# LPC O-22:1

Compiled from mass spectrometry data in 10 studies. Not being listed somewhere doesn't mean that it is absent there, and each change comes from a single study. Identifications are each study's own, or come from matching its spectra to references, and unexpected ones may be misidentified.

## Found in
- blood plasma (Mus musculus); 4 studies
- HEK293 cells (Homo sapiens); 1 study
- blood plasma (Homo sapiens); 1 study
- HT-1080 cells (Homo sapiens); 1 study
- heart (Mus musculus); 1 study
- heart ventricle (Mus musculus); 1 study
- feces (Mus musculus); 1 study

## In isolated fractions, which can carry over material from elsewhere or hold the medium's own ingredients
- kidney cortex, mitochondria (Rattus norvegicus); 1 study

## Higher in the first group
- swim training (4 weeks) vs non-swimming, in blood plasma of adult male FVB/N mice: 2.7-fold (n=6)
- alkylglycerol diet vs standard chow, in dilated cardiomyopathy, in blood plasma of 26-week-old female mice: 1.9-fold (n=7)
- alkylglycerol diet vs standard chow, in non-transgenic mice, in blood plasma of 26-week-old female mice: 1.9-fold (n=11)
- alkylglycerol diet vs standard chow, in dilated cardiomyopathy, in blood plasma of 26-week-old male mice: 1.8-fold (n=8)
- colorectal cancer vs healthy controls, in human feces: 7.6-fold (n=30)
- swim training (4 weeks) vs non-swimming, in hearts (ventricles) of adult male FVB/N mice: 2.4-fold (n=6)
- alkylglycerol diet vs standard chow, in dilated cardiomyopathy, in ventricles of 26-week-old female mice: 2.7-fold (n=7)
- alkylglycerol diet vs standard chow, in non-transgenic mice, in ventricles of 26-week-old female mice: 2.7-fold (n=11)
- alkylglycerol diet vs standard chow, in dilated cardiomyopathy, in ventricles of 26-week-old male mice: 1.7-fold (n=8)
- dnPI3K transgene (homozygous) vs non-transgenic, females, in ventricles of approximately 20-week-old female FVB/N mice: 1.8-fold (n=11)
- dnPI3K transgene (heterozygous) vs non-transgenic, males, in ventricles of approximately 20-week-old male FVB/N mice: 1.7-fold (n=10)

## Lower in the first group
- streptozotocin-induced diabetes (16 weeks) vs non-diabetic vehicle, in blood plasma of adult male FVB/NJ mice: 2.5-fold (n=6)